ril-1 RNAi-Induced Longevity in Caenorhabditis elegans [O17694]

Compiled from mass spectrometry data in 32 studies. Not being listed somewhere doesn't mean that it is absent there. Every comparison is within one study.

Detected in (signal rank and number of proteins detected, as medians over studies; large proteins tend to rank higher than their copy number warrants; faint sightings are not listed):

L4 larva | no. 190 of 1700 (1 study)
larva | no. 270 of 3300 (1 study)
adult worm | no. 230 of 2100 (1 study)
whole body | no. 310 of 3300 (8 studies, middle half 260 to 600)
dauer larva | no. 300 of 3100 (1 study)
intestine | no. 250 of 2100 (1 study)
whole organism | no. 350 of 3800 (7 studies, 240 to 1100)
whole worm | no. 240 of 1400 (1 study)
gonad | no. 390 of 2500 (1 study)
germline | no. 240 of 720 (1 study)
young adult | no. 640 of 3000 (4 studies, 500 to 750)
whole animal | no. 830 of 4700 (4 studies, 400 to 1200)

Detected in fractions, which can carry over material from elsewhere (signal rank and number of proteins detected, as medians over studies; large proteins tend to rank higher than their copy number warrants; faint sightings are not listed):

whole-animal lysate, insoluble fraction | no. 110 of 2700 (1 study)
whole animal, polysomes | no. 240 of 2900 (1 study)
whole animal, insoluble fraction | no. 370 of 3900 (1 study)
whole-animal lysate, soluble fraction | no. 760 of 4000 (1 study)

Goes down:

UV-B (60 mJ/cm2, 6 h) vs mock treatment [whole L1 larvae of Caenorhabditis elegans (wild type N2)]: 1.5-fold (n=5)
UV-B (60 mJ/cm2, 6 h) vs mock treatment [whole L1 larvae of Caenorhabditis elegans lin-52(n771) mutants]: 1.5-fold (n=5)
day 6 vs day 0, wild type [insoluble protein aggregates from Caenorhabditis elegans]: 2.5-fold (n=3)
added Sip1 vs no added chaperone [soluble fraction of lysate from non-synchronized hsp-17 deletion Caenorhabditis elegans heated at 37 °C]: 1.5-fold (n=4)
added Sip1 vs no added chaperone [insoluble fraction of lysate from non-synchronized hsp-17 deletion Caenorhabditis elegans heated at 37 °C]: 2.4-fold (n=4)
tif-1A RNAi vs control RNAi at adult day 12 [whole adult Caenorhabditis elegans worms fed E. coli HT115]: 1.5-fold (n=5)

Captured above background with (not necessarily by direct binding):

SUTU-7::TurboID pull-down vs rab-3 promoter TurboID control pull-down [streptavidin pull-downs from whole-worm lysates of Caenorhabditis elegans]: 6.5-fold (n=3)

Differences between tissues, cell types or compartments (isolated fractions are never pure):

gonad vs intestine, single-worm tissue [Caenorhabditis elegans]: 2-fold lower (n=6)
gonad vs intestine, tissue pooled from five worms [Caenorhabditis elegans]: 3.2-fold lower (n=4)
gonad vs intestine [Caenorhabditis elegans]: 3.1-fold lower (n=3)